## Rhodotorula toruloides Glutathione S-transferase (RHTO_01824)

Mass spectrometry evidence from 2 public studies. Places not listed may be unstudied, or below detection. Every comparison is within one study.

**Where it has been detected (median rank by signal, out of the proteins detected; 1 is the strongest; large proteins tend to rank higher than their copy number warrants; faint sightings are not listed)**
- cultured cells  no. 1400 of 3100 (1 study)

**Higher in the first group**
- xylose vs glucose as sole carbon source [Rhodotorula toruloides CBS 14 cells grown in batch bioreactor cultures under nitrogen limitation]: 2.7× (n=3)

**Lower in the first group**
- 168 h late stationary phase vs 48 h exponential phase [Rhodotorula toruloides cells grown on xylose in batch bioreactors]: 1.5× (n=3)